**Sterile alpha motif domain-containing protein 15 (SAMD15) in Homo sapiens**

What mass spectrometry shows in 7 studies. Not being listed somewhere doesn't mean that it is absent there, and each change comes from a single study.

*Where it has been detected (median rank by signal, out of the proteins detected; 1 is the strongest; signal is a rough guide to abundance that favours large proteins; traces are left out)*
bronchial epithelial cells; no. 1800 of 3700 (1 study)
sperm; no. 2100 of 4500 (4 studies, 1400 to 2700)
nasal epithelium ALI culture; no. 2500 of 4300 (1 study)
nasal epithelium ALI culture (Homo sapiens with Severe acute respiratory syndrome coronavirus 2); no. 2600 of 4300 (1 study)

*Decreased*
iPSC 201B7 vs parental dermal fibroblasts [human induced pluripotent stem cells 201B7 vs human dermal fibroblasts HDF1388 in culture]: quantified only in Fibroblasts (n=3)